LOC547735, 3-ketoacyl-CoA thiolase, Glycine max [Q6TXD0]

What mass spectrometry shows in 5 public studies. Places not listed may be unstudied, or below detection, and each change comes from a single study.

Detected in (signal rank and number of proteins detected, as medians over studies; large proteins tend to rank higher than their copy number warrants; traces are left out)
• leaf — no. 540 of 7200 (1 study)
• radicle — no. 640 of 3100 (1 study)
• alternative protein food — no. 1600 of 4300 (1 study)
• root — no. 1900 of 5500 (1 study)
• seed — no. 1600 of 3500 (1 study)